Title: ahcy, Adenosylhomocysteinase, Danio rerio

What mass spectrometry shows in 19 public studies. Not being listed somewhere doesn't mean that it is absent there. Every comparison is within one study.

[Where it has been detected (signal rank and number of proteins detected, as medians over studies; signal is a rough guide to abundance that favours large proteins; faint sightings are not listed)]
  PAC2 cells  no. 35 of 6400 (1 study)
  liver  no. 68 of 5200 (1 study)
  embryo  no. 130 of 2700 (4 studies, 64 to 300)
  sperm  no. 180 of 4700 (1 study)
  endothelial cells  no. 190 of 2000 (1 study)
  atrium  no. 320 of 5300 (1 study)
  larval trunk  no. 400 of 5700 (1 study)
  ventricle  no. 380 of 5000 (1 study)
  eye  no. 290 of 1700 (2 studies, 220 to 350)
  heart atrium  no. 230 of 830 (1 study)
  heart  no. 400 of 1200 (1 study)
  heart ventricle  no. 300 of 440 (1 study)
  larva  no. 560 of 1300 (1 study)
  telencephalon  no. 460 of 700 (1 study)

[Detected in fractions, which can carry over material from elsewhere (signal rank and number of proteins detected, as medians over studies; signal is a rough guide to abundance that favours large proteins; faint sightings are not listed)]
  skeletal muscle, mitochondria  no. 140 of 1100 (1 study)
  lens, nucleus  no. 350 of 1500 (1 study)
  lens, cortex  no. 470 of 1600 (1 study)

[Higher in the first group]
  day 28 (late stationary phase) vs day 4 (early exponential phase) — zebrafish PAC2 embryonic cell line cultured cells — 1.6x (n=3)